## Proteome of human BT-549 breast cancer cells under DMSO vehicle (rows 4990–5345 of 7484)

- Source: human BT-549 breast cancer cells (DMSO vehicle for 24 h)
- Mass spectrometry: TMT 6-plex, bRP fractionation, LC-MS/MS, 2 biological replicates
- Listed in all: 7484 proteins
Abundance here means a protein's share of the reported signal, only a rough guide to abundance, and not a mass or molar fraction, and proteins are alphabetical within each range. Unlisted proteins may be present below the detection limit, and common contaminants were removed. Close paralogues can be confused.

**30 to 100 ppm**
ACTR5; AGPAT1; AGPAT2; ALG9; ANK2; ANKRD13A; APPL2; APTX; ARHGDIB; ATP5MK; ATR; BCAM; BRPF1; C1R; CA9; CCDC14; CDC34; CEBPD; CFAP36; CIAO3; CISD3; DCLK2; DDX49; DERL1; DNAAF2.
DNAJB2; ECE2; FAM171A1; FAM83B; FBXO4; FBXO42; GALNS; GALT; GCSH; GLTP; GORAB; GPATCH1; HLA-E; HMCES; HOXB6; HPSE; IFT122; IFT56; KCMF1; KCNMA1; KDSR; KHDC4; LEMD3; LRATD2; LRP6.
MARF1; MCU; MED25; MIF4GD; MITD1; MLST8; MON1B; MRPL23; MRPL48; MRPS18A; MRPS34; MSL1; MTO1; NAT14; NDFIP1; NRDE2; NSMCE2; NT5C; PAG1; PANK2; PEX3; PHF20L1; PHF21A; PLA2G7; POLR2K.
POM121; POSTN; POU2F1; PRKAB1; PRR12; PSMB9; QPRT; RAB30; RBIS; RMI1; RNF181; RNF185; RRM2B; RSL24D1; SAC3D1; SCAND1; SEC14L2; SELENON; SIK2; SKI; SLC39A7; SLC6A6; TANGO6; TATDN3; TBPL2.
TCEAL1; TCP11L1; TGFB2; TP53I3; TRIT1; TRMT61B; TTC9C; VASN; VGF; VLDLR; WDR45B; WDTC1; WWP2; ZFP36L2; ZNF462; ZNF593.

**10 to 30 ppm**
ABCB10; ABCC5; ABL1; ABL2; ACOX3; ADAM15; ADGRL1; AHR; ALKBH2; AMOTL2; ANKRD54.
AP4M1; APOBEC3B; ARHGAP39; ARID4A; ASAH1; ASB6; ASDURF; ATAD2B; ATXN1; BAG4; BBS7.
BMP1; BORCS6; BRI3BP; BST1; C18orf32; C1orf50; CAMK1; CAPN5; CCDC117; CCDC167; CD320.
CD59; CEBPB; CETN3; CHD5; CHD6; CHEK2; CHST3; CIR1; CNNM3; COMMD9; CPT1C.
DAAM1; DCAF10; DCP1A; DCP2; DEGS1; DMAC2; DMD; DNTTIP1; DUSP23; DYM; EBF1.
ECI1; ECSIT; ELL; ELOVL5; EMG1; ENDOG; EPB41L5; EPG5; ERCC4; ERCC5; ERRFI1.
EXOSC9; FAM120B; FAM171A2; FAM193B; FAM210A; FAM234A; FBXO9; FNTB; FRMD8; FZD6; GAB1.
GABPB1; GALNT14; GALNT4; GAMT; GATD1; GDPGP1; GNG12; GPCPD1; GRN; GTF2H1; GTF2H4.
HERC5; HMGN3; HPDL; HSBP1; ICE1; IFIT3; IGF1R; IGFBP3; IL17RA; IP6K1; ISCA1.
ISCA2; ITGB3; ITPR2; KCT2; KDM2B; KDM4B; KIAA0753; LAGE3; LATS1; LCOR; LRRC42.
LSM4; LZTR1; MADD; MAGED4; MAGI1; MAGI3; MAP3K4; MAP3K5; MAPK9; MCM3AP; MDP1.
MED24; MELTF; MMGT1; MRPL20; MRPL21; MRPL35; MRPL51; MRPS14; MRPS33; MSI2; MTF2.
MTFR1; MTRES1; MXRA8; MYD88; NAA20; NABP2; NAGPA; NDUFAF5; NDUFV3; NFRKB; NME1.
NME3; NPEPL1; NSD2; NUDT16L1; OBSCN; OSBPL10; OTUD6B; PALM3; PDE3A; PDXP; PIP4K2A.
PJA2; PLA2G4A; PLEKHF2; PLPPR3; PMM1; POLE2; POLR2G; POLR2L; POLR2M; POLR3F; POMT1.
PPL; PPP1R13B; PPT1; PRIMPOL; PRKCE; PRRT3; RBFA; RCC1L; REEP3; RFX3; RMI2.
RNF157; RPF1; RPUSD2; RSRC1; RTEL1; RTN3; RUSF1; RXRA; SAMD4A; SAMD4B; SC5D.
SCFD2; SEC31B; SEMA4C; SERPINF1; SERPING1; SHQ1; SIX1; SLC33A1; SLC43A2; SLC7A5; SMARCD3.
SMG5; SNRNP27; SNX16; SPG7; SSH3; STK25; STX2; SYNPO; TACC3; TAF6L; TBC1D10A.
TBC1D31; TMEM230; TMEM65; TMEM9B; TMX4; TNFAIP8; TOM1L1; TRNAU1AP; TSPAN6; TTI2; TUSC3.
TWSG1; TYMP; UBE2G2; UBXN6; UNG; USP22; USP33; USP6NL; UXS1; VPS8; WDR7.
WDR89; WDR91; XXYLT1; ZBTB33; ZCCHC7; ZFYVE21; ZNF629; ZNHIT2; ZNRF2.